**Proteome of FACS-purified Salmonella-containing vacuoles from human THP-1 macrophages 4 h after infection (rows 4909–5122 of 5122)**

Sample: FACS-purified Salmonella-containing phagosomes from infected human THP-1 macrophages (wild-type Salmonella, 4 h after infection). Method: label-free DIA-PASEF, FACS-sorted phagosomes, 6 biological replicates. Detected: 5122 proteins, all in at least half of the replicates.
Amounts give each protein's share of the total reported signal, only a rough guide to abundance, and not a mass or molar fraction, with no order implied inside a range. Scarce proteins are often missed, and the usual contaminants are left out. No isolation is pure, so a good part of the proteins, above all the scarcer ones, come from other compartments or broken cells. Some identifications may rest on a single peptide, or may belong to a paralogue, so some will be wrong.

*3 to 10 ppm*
- ADAMTSL4 ADAMTS-like protein 4 [Q6UY14] from Homo sapiens	annotated in: secreted and extracellular space
- ADD1 Alpha-adducin [P35611] from Homo sapiens	annotated in: cytoplasm and cytoskeleton
- ahpF Alkyl hydroperoxide reductase subunit F [A0A0H3N9C6] from Salmonella enterica
- ARFGEF2 Brefeldin A-inhibited guanine nucleotide-exchange protein 2 [Q9Y6D5] from Homo sapiens	annotated in: cytoplasm and membrane
- argDb Acetylornithine/succinyldiaminopimelate aminotransferase [A0A0H3NSX3] from Salmonella enterica
- ARHGAP15 Rho GTPase-activating protein 15 [Q53QZ3] from Homo sapiens	annotated in: cytoplasm and membrane
- ASCC1 Activating signal cointegrator 1 complex subunit 1 [Q8N9N2] from Homo sapiens	annotated in: nucleus
- ATG5 Autophagy protein 5 [Q9H1Y0] from Homo sapiens	annotated in: cytoplasm and preautophagosomal structure membrane
- ATXN10 Ataxin-10 [Q9UBB4] from Homo sapiens	annotated in: cytoplasm and perinuclear region
- BLVRA Biliverdin reductase A [P53004] from Homo sapiens	annotated in: cytoplasm and cytosol
- BTN3A1/BTN3A3/BTN3A2 Butyrophilin subfamily 3 member A1 [O00481] from Homo sapiens	annotated in: cell membrane
- C5AR2 C5a anaphylatoxin chemotactic receptor 2 [Q9P296] from Homo sapiens	annotated in: cell membrane
- CAPN7 Calpain-7 [Q9Y6W3] from Homo sapiens	annotated in: nucleus
- CASS4 Cas scaffolding protein family member 4 [Q9NQ75] from Homo sapiens	annotated in: cytoplasm and cytoskeleton
- CDK5 Cyclin-dependent kinase 5 [Q00535] from Homo sapiens	annotated in: cytoplasm and nucleus
- cinA CinA-like protein [A0A0H3NJK8] from Salmonella enterica
- CIRBP Cold-inducible RNA-binding protein [Q14011] from Homo sapiens	annotated in: nucleus and nucleoplasm
- CLEC16A Protein CLEC16A [Q2KHT3] from Homo sapiens	annotated in: endosome membrane and lysosome
- codA Cytosine deaminase [A0A0H3NM98] from Salmonella enterica
- COMMD7 COMM domain-containing protein 7 [Q86VX2] from Homo sapiens	annotated in: cytoplasmic vesicle
- COPS8 COP9 signalosome complex subunit 8 [Q99627] from Homo sapiens	annotated in: cytoplasm and nucleus
- CUL4A Cullin-4A [Q13619] from Homo sapiens
- cycA D-serine/D-alanine/glycine transporter [A0A0H3NIV9] from Salmonella enterica
- DCTN6 Dynactin subunit 6 [O00399] from Homo sapiens	annotated in: cytoplasm and cytoskeleton
- DDX42 ATP-dependent RNA helicase DDX42 [Q86XP3] from Homo sapiens	annotated in: cytoplasm and nucleus
- dnaN Beta sliding clamp [A0A0H3NHN7] from Salmonella enterica
- DUS2 tRNA-dihydrouridine(20) synthase [NAD(P)+]-like [Q9NX74] from Homo sapiens	annotated in: cytoplasm and endoplasmic reticulum
- EEA1 Early endosome antigen 1 [Q15075] from Homo sapiens	annotated in: cytoplasm and early endosome membrane
- EIF1AY/EIF1AX Eukaryotic translation initiation factor 1A, Y-chromosomal [O14602] from Homo sapiens	annotated in: cytoplasm
- ENTPD7 Ectonucleoside triphosphate diphosphohydrolase 7 [Q9NQZ7] from Homo sapiens	annotated in: cytoplasmic vesicle membrane
- ERI3 ERI1 exoribonuclease 3 [O43414] from Homo sapiens
- EVPL Envoplakin [Q92817] from Homo sapiens	annotated in: cell junction and desmosome
- feoA Ferrous iron transporter A [A0A0H3NT19] from Salmonella enterica
- fhuE Ferric-rhodotorulic acid/ferric-coprogen receptor FhuE [A0A0H3NFM5] from Salmonella enterica
- FIG4 Polyphosphoinositide phosphatase [Q92562] from Homo sapiens	annotated in: endosome membrane
- fliM Flagellar motor switch protein FliM [A0A0H3NCK0] from Salmonella enterica
- GCAT 2-amino-3-ketobutyrate coenzyme A ligase, mitochondrial [O75600] from Homo sapiens	annotated in: mitochondrion and nucleus
- GK5 Glycerol kinase 5 [Q6ZS86] from Homo sapiens	annotated in: cytoplasm
- HNRNPLL Heterogeneous nuclear ribonucleoprotein L-like [Q8WVV9] from Homo sapiens
- IKBKG NF-kappa-B essential modulator [Q9Y6K9] from Homo sapiens	annotated in: cytoplasm and nucleus
- ilvH Acetolactate synthase small subunit [A0A0H3N7Y4] from Salmonella enterica
- INTS2 Integrator complex subunit 2 [Q9H0H0] from Homo sapiens	annotated in: nucleus and cytoplasm
- ispB Octaprenyl diphosphate synthase [A0A0H3NGE4] from Salmonella enterica
- JUNB Transcription factor JunB [P17275] from Homo sapiens	annotated in: nucleus
- ldcA Muramoyltetrapeptide carboxypeptidase [A0A0H3NC36] from Salmonella enterica
- LEPROT Leptin receptor gene-related protein [O15243] from Homo sapiens	annotated in: Golgi and endosome membrane
- LMBR1 Limb region 1 protein homolog [Q8WVP7] from Homo sapiens	annotated in: membrane
- LPO Lactoperoxidase [P22079] from Homo sapiens	annotated in: secreted and cytoplasm
- LYAR Cell growth-regulating nucleolar protein [Q9NX58] from Homo sapiens	annotated in: nucleus and nucleolus
- MAP7D1 MAP7 domain-containing protein 1 [Q3KQU3] from Homo sapiens	annotated in: cytoplasm and cytoskeleton
- MAPKAP1 Target of rapamycin complex 2 subunit MAPKAP1 [Q9BPZ7] from Homo sapiens	annotated in: cell membrane and endoplasmic reticulum
- MBOAT2 Membrane-bound glycerophospholipid O-acyltransferase 2 [Q6ZWT7] from Homo sapiens	annotated in: endoplasmic reticulum
- MED14 Mediator of RNA polymerase II transcription subunit 14 [O60244] from Homo sapiens	annotated in: nucleus
- MED24 Mediator of RNA polymerase II transcription subunit 24 [O75448] from Homo sapiens	annotated in: nucleus
- METTL8 tRNA N(3)-cytidine methyltransferase METTL8, mitochondrial [Q9H825] from Homo sapiens	annotated in: mitochondrion
- mfd Transcription-repair-coupling factor [A0A0H3NKB1] from Salmonella enterica
- NAGK N-acetyl-D-glucosamine kinase [Q9UJ70] from Homo sapiens
- napA Periplasmic nitrate reductase [A0A0H3NNR2] from Salmonella enterica
- NDRG3 Protein NDRG3 [Q9UGV2] from Homo sapiens
- NLRP3 NACHT, LRR and PYD domains-containing protein 3 [Q96P20] from Homo sapiens	annotated in: cytoplasm and cytosol
- NOM1 Nucleolar MIF4G domain-containing protein 1 [Q5C9Z4] from Homo sapiens	annotated in: nucleus and nucleolus
- NR3C1 Glucocorticoid receptor [P04150] from Homo sapiens	annotated in: cytoplasm and nucleus
- OSBPL3 Oxysterol-binding protein-related protein 3 [Q9H4L5] from Homo sapiens	annotated in: endoplasmic reticulum and cytoplasm
- OXSR1 Serine/threonine-protein kinase OSR1 [O95747] from Homo sapiens	annotated in: cytoplasm
- PACSIN2 Protein kinase C and casein kinase substrate in neurons protein 2 [Q9UNF0] from Homo sapiens	annotated in: cytoplasm and cytoskeleton
- PARP4 Protein mono-ADP-ribosyltransferase PARP4 [Q9UKK3] from Homo sapiens	annotated in: cytoplasm and nucleus
- PELO Protein pelota homolog [Q9BRX2] from Homo sapiens	annotated in: cytoplasm
- PFDN6 Prefoldin subunit 6 [O15212] from Homo sapiens
- pflA Pyruvate formate-lyase-activating enzyme [A0A0H3NEY8] from Salmonella enterica
- phnB VOC family metalloprotein YjdN [A0A0H3NIJ6] from Salmonella enterica
- PLS3 Plastin-3 [P13797] from Homo sapiens	annotated in: cytoplasm
- POC5 Centrosomal protein POC5 [Q8NA72] from Homo sapiens	annotated in: cytoplasm and cytoskeleton
- POLR1G DNA-directed RNA polymerase I subunit RPA34 [O15446] from Homo sapiens	annotated in: nucleus and nucleolus
- POLR2H DNA-directed RNA polymerases I, II, and III subunit RPABC3 [P52434] from Homo sapiens	annotated in: nucleus and nucleolus
- PPFIA1 Liprin-alpha-1 [Q13136] from Homo sapiens	annotated in: cytoplasm and cell cortex
- PPP2R1B Serine/threonine-protein phosphatase 2A 65 kDa regulatory subunit A beta isoform [P30154] from Homo sapiens
- PRELID1 PRELI domain-containing protein 1, mitochondrial [Q9Y255] from Homo sapiens	annotated in: mitochondrion
- PRKACB cAMP-dependent protein kinase catalytic subunit beta [P22694] from Homo sapiens	annotated in: cytoplasm and cell membrane
- PRRC1 Protein PRRC1 [Q96M27] from Homo sapiens	annotated in: Golgi and cytoplasm
- PTPA Serine/threonine-protein phosphatase 2A activator [Q15257] from Homo sapiens	annotated in: cytoplasm and nucleus
- pyrE Orotate phosphoribosyltransferase [A0A0H3NHF3] from Salmonella enterica
- RAB33A Ras-related protein Rab-33A [Q14088] from Homo sapiens	annotated in: cell membrane
- RAB37 Ras-related protein Rab-37 [Q96AX2] from Homo sapiens	annotated in: cytoplasmic vesicle and cell projection
- RAI14 Ankycorbin [Q9P0K7] from Homo sapiens	annotated in: cytoplasm and cytoskeleton
- RIC8A Chaperone Ric-8A [Q9NPQ8] from Homo sapiens	annotated in: cytoplasm and cell cortex
- RNASE3 Eosinophil cationic protein [P12724] from Homo sapiens	annotated in: secreted
- RPA3 Replication protein A 14 kDa subunit [P35244] from Homo sapiens	annotated in: nucleus
- RPP25 Ribonuclease P protein subunit p25 [Q9BUL9] from Homo sapiens	annotated in: nucleus and nucleolus
- RRP7A Ribosomal RNA-processing protein 7 homolog A [Q9Y3A4] from Homo sapiens	annotated in: nucleus and nucleolus
- RUBCN Run domain Beclin-1-interacting and cysteine-rich domain-containing protein [Q92622] from Homo sapiens	annotated in: late endosome and lysosome
- SCAF4 SR-related and CTD-associated factor 4 [O95104] from Homo sapiens	annotated in: nucleus
- selB Selenocysteine-specific elongation factor [A0A0H3NTL9] from Salmonella enterica
- SL1344_1265 Endonuclease [A0A0H3NCI0] from Salmonella enterica
- SL1344_1491 DUF1264 domain-containing protein [A0A0H3NGR2] from Salmonella enterica
- SLAIN2 SLAIN motif-containing protein 2 [Q9P270] from Homo sapiens	annotated in: cytoplasm and cytoskeleton
- SLC26A11 Sodium-independent sulfate anion transporter [Q86WA9] from Homo sapiens	annotated in: cell membrane and lysosome
- SLC26A2 Sulfate transporter [P50443] from Homo sapiens	annotated in: cell membrane and apical cell membrane
- SLC35C2 Solute carrier family 35 member C2 [Q9NQQ7] from Homo sapiens	annotated in: Golgi and endoplasmic reticulum
- SMARCA4 SWI/SNF-related matrix-associated actin-dependent regulator of chromatin subfamily A member 4 [P51532] from Homo sapiens	annotated in: nucleus
- SMIM10L1 Small integral membrane protein 10-like protein 1 [P0DMW3] from Homo sapiens
- SMPD1 Sphingomyelin phosphodiesterase [P17405] from Homo sapiens	annotated in: lysosome and lipid droplet
- SNX1 Sorting nexin-1 [Q13596] from Homo sapiens	annotated in: endosome membrane and Golgi
- sohB Hypothetical protease [A0A0H3NH89] from Salmonella enterica
- SPAST Spastin [Q9UBP0] from Homo sapiens	annotated in: membrane and endoplasmic reticulum
- SPRY4 Protein sprouty homolog 4 [Q9C004] from Homo sapiens	annotated in: cytoplasm and cell projection
- srfA SsrAB-activated protein [A0A0H3NLF1] from Salmonella enterica
- STS Steryl-sulfatase [P08842] from Homo sapiens	annotated in: cytoplasmic vesicle and secretory vesicle
- tas NADP(H)-dependent aldo-keto reductase [A0A0H3NLT0] from Salmonella enterica
- tatB Sec-independent protein translocase protein TatB [A0A0H3NNI7] from Salmonella enterica
- TLR6 Toll-like receptor 6 [Q9Y2C9] from Homo sapiens	annotated in: cell membrane and cytoplasmic vesicle
- TNFRSF10A Tumor necrosis factor receptor superfamily member 10A [O00220] from Homo sapiens	annotated in: cell membrane and membrane raft
- TPCN1 Two pore channel protein 1 [Q9ULQ1] from Homo sapiens	annotated in: lysosome and endosome membrane
- TRAPPC2/TRAPPC2B Trafficking protein particle complex subunit 2 [P0DI81] from Homo sapiens	annotated in: cytoplasm and perinuclear region
- TRIP6 Thyroid receptor-interacting protein 6 [Q15654] from Homo sapiens	annotated in: cytoplasm and cytoskeleton
- TWF1 Twinfilin-1 [Q12792] from Homo sapiens	annotated in: cytoplasm and cytoskeleton
- ubiF 2-octaprenyl-3-methyl-6-methoxy-1,4-benzoquinol hydroxylase [A0A0H3NIZ9] from Salmonella enterica
- UBXN7 UBX domain-containing protein 7 [O94888] from Homo sapiens	annotated in: nucleus
- UGDH UDP-glucose 6-dehydrogenase [O60701] from Homo sapiens
- UPF3B Regulator of nonsense transcripts 3B [Q9BZI7] from Homo sapiens	annotated in: nucleus and cytoplasm
- WDR5 WD repeat-containing protein 5 [P61964] from Homo sapiens	annotated in: nucleus
- WDR82 WD repeat-containing protein 82 [Q6UXN9] from Homo sapiens	annotated in: nucleus and chromosome
- WWP2 NEDD4-like E3 ubiquitin-protein ligase WWP2 [O00308] from Homo sapiens	annotated in: nucleus
- XPOT Exportin-T [O43592] from Homo sapiens	annotated in: nucleus and cytoplasm
- yajO Aldo/keto reductase [A0A0H3N9Z7] from Salmonella enterica
- ycaO 30S ribosomal protein S12 methylthiotransferase accessory protein YcaO [A0A0H3NEZ5] from Salmonella enterica
- ycaR UPF0434 protein YcaR [A0A0H3NJQ2] from Salmonella enterica
- yegQ tRNA hydroxylation protein P [A0A0H3ND66] from Salmonella enterica
- yfcH TIGR01777 family protein [A0A0H3NP16] from Salmonella enterica
- yfgD Arsenate reductase [A0A0H3NKB2] from Salmonella enterica
- yhcH YhcH/YjgK/YiaL family protein [A0A0H3NGH3] from Salmonella enterica
- yhhK PanD regulatory factor [A0A0H3NH40] from Salmonella enterica
- yhjS Cellulose biosynthesis protein BcsE [A0A0H3NMT2] from Salmonella enterica
- yiiU Cell division protein ZapB [A0A0H3NIH8] from Salmonella enterica
- yjbQ YjbQ family protein [A0A0H3NIT4] from Salmonella enterica
- yncC GntR family transcriptional regulator [A0A0H3NLE7] from Salmonella enterica
- yneC (4S)-4-hydroxy-5-phosphonooxypentane-2,3-dione isomerase [A0A0H3NV05] from Salmonella enterica
- ZDHHC4 Palmitoyltransferase ZDHHC4 [Q9NPG8] from Homo sapiens	annotated in: endoplasmic reticulum and Golgi

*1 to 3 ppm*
- ABCA1 Phospholipid-transporting ATPase ABCA1 [O95477]	annotated in: cell membrane and endosome
- ACOT7 Cytosolic acyl coenzyme A thioester hydrolase [O00154]	annotated in: cytoplasm and cytosol
- ACSM3 Acyl-coenzyme A synthetase ACSM3, mitochondrial [Q53FZ2]	annotated in: mitochondrion
- ANKHD1 Ankyrin repeat and KH domain-containing protein 1 [Q8IWZ3]	annotated in: cytoplasm
- ARV1 Protein ARV1 [Q9H2C2]	annotated in: endoplasmic reticulum
- BAG5 BAG family molecular chaperone regulator 5 [Q9UL15]
- CDK11B Cyclin-dependent kinase 11B [P21127]	annotated in: cytoplasm and nucleus
- CEP57 Centrosomal protein of 57 kDa [Q86XR8]	annotated in: nucleus and cytoplasm
- CHUK Inhibitor of nuclear factor kappa-B kinase subunit alpha [O15111]	annotated in: cytoplasm and nucleus
- cobB NAD-dependent protein deacylase [A0A0H3NKB7] from Salmonella enterica
- COL4A2 Collagen alpha-2(IV) chain [P08572]	annotated in: secreted and extracellular space
- COMMD4 COMM domain-containing protein 4 [Q9H0A8]	annotated in: cytoplasm and nucleus
- COPS6 COP9 signalosome complex subunit 6 [Q7L5N1]	annotated in: nucleus and cytoplasm
- DDX49 Probable ATP-dependent RNA helicase DDX49 [Q9Y6V7]	annotated in: nucleus and nucleolus
- DHX37 Probable ATP-dependent RNA helicase DHX37 [Q8IY37]	annotated in: nucleus and nucleolus
- EIF3J Eukaryotic translation initiation factor 3 subunit J [O75822]	annotated in: cytoplasm
- eutM Ethanolamine utilization microcompartment protein EutM [A0A0H3NE73] from Salmonella enterica
- FAM210B Protein FAM210B, mitochondrial [Q96KR6]	annotated in: mitochondrion
- FKBP7 Peptidyl-prolyl cis-trans isomerase FKBP7 [Q9Y680]	annotated in: endoplasmic reticulum
- GLRX Glutaredoxin-1 [P35754]	annotated in: cytoplasm
- GPAT3 Glycerol-3-phosphate acyltransferase 3 [Q53EU6]	annotated in: endoplasmic reticulum
- GRAMD2B GRAM domain-containing protein 2B [Q96HH9]
- GSPT1 Eukaryotic peptide chain release factor GTP-binding subunit ERF3A [P15170]
- HEATR3 HEAT repeat-containing protein 3 [Q7Z4Q2]
- hemN Coproporphyrinogen-III oxidase [A0A0H3NUN6] from Salmonella enterica
- hrpA ATP-dependent RNA helicase HrpA [A0A0H3NGZ5] from Salmonella enterica
- HSPA14 Heat shock 70 kDa protein 14 [Q0VDF9]	annotated in: cytoplasm and cytosol
- IGF1R Insulin-like growth factor 1 receptor [P08069]	annotated in: cell membrane
- INTS4 Integrator complex subunit 4 [Q96HW7]	annotated in: nucleus and cytoplasm
- ISY1 Pre-mRNA-splicing factor ISY1 homolog [Q9ULR0]	annotated in: nucleus
- KIFC3 Kinesin-like protein KIFC3 [Q9BVG8]	annotated in: cell junction and adherens junction
- LRWD1 Leucine-rich repeat and WD repeat-containing protein 1 [Q9UFC0]	annotated in: nucleus and chromosome
- LTA4H Leukotriene A-4 hydrolase [P09960]	annotated in: cytoplasm
- MED15 Mediator of RNA polymerase II transcription subunit 15 [Q96RN5]	annotated in: cytoplasm and nucleus
- NABP1 SOSS complex subunit B2 [Q96AH0]	annotated in: nucleus
- NCAPD2 Condensin complex subunit 1 [Q15021]	annotated in: nucleus and cytoplasm
- NCAPG Condensin complex subunit 3 [Q9BPX3]	annotated in: nucleus and cytoplasm
- NEDD8 Ubiquitin-like protein NEDD8 [Q15843]	annotated in: nucleus
- OSBPL5 Oxysterol-binding protein-related protein 5 [Q9H0X9]	annotated in: endoplasmic reticulum
- PAN2 PAN2-PAN3 deadenylation complex catalytic subunit PAN2 [Q504Q3]	annotated in: cytoplasm and p-body
- PIGL N-acetylglucosaminyl-phosphatidylinositol de-N-acetylase [Q9Y2B2]	annotated in: endoplasmic reticulum
- PLCB2 1-phosphatidylinositol 4,5-bisphosphate phosphodiesterase beta-2 [Q00722]
- POLR2C DNA-directed RNA polymerase II subunit RPB3 [P19387]	annotated in: nucleus
- PPP1R7 Protein phosphatase 1 regulatory subunit 7 [Q15435]	annotated in: nucleus
- RABGGTA Geranylgeranyl transferase type-2 subunit alpha [Q92696]
- RALGAPB Ral GTPase-activating protein subunit beta [Q86X10]
- RASSF5 Ras association domain-containing protein 5 [Q8WWW0]	annotated in: cytoplasm and cytoskeleton
- RBM25 RNA-binding protein 25 [P49756]	annotated in: nucleus and cytoplasm
- RBM27 RNA-binding protein 27 [Q9P2N5]	annotated in: cytoplasm and nucleus
- rfbU Glycosyltransferase [A0A0H3NIL6] from Salmonella enterica
- rhlE ATP-dependent RNA helicase RhlE [A0A0H3N9C8] from Salmonella enterica
- RNF31 E3 ubiquitin-protein ligase RNF31 [Q96EP0]	annotated in: cytoplasm
- rnpA Ribonuclease P protein component [A0A0H3NHP3] from Salmonella enterica
- SCYL1 N-terminal kinase-like protein [Q96KG9]	annotated in: cytoplasm and cytoskeleton
- SL1344_0619 Deaminated glutathione amidase [A0A0H3NAK5] from Salmonella enterica
- SL1344_2713 DUF2326 domain-containing protein [A0A0H3NEX0] from Salmonella enterica
- SL1344_4471 Hypothetical sugar isomerase [A0A0H3NQ15] from Salmonella enterica
- SMC5 Structural maintenance of chromosomes protein 5 [Q8IY18]	annotated in: nucleus and chromosome
- SORT1 Sortilin [Q99523]	annotated in: Golgi and endosome membrane
- spaO Surface presentation of antigens protein SpaO [A0A0H3NL63] from Salmonella enterica
- SRSF9 Serine/arginine-rich splicing factor 9 [Q13242]	annotated in: nucleus
- TMA7/TMA7B Translation machinery-associated protein 7 [Q9Y2S6]
- TMEM131L Transmembrane protein 131-like [A2VDJ0]	annotated in: cell membrane and cytoplasm
- TMEM231 Transmembrane protein 231 [Q9H6L2]	annotated in: cell projection and cilium membrane
- TOMM34 Mitochondrial import receptor subunit TOM34 [Q15785]	annotated in: cytoplasm and mitochondrion
- TPD52 Tumor protein D52 [P55327]
- TTLL12 Tubulin--tyrosine ligase-like protein 12 [Q14166]	annotated in: cytoplasm and midbody
- UBE2J2 Ubiquitin-conjugating enzyme E2 J2 [Q8N2K1]	annotated in: endoplasmic reticulum
- UBE2L6 Ubiquitin/ISG15-conjugating enzyme E2 L6 [O14933]
- ung Uracil-DNA glycosylase [A0A0H3NKN4] from Salmonella enterica
- VPS53 Vacuolar protein sorting-associated protein 53 homolog [Q5VIR6]	annotated in: Golgi and endosome membrane
- WDR7 WD repeat-containing protein 7 [Q9Y4E6]
- yibL YibL family ribosome-associated protein [A0A0H3NHC1] from Salmonella enterica
- yjjX Inosine/xanthosine triphosphatase [A0A0H3NQ55] from Salmonella enterica
- ZNF800 Zinc finger protein 800 [Q2TB10]	annotated in: nucleus

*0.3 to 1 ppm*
- TERF2 Telomeric repeat-binding factor 2 [Q15554]	annotated in: nucleus and chromosome
- ZFYVE1 Zinc finger FYVE domain-containing protein 1 [Q9HBF4]	annotated in: Golgi and endoplasmic reticulum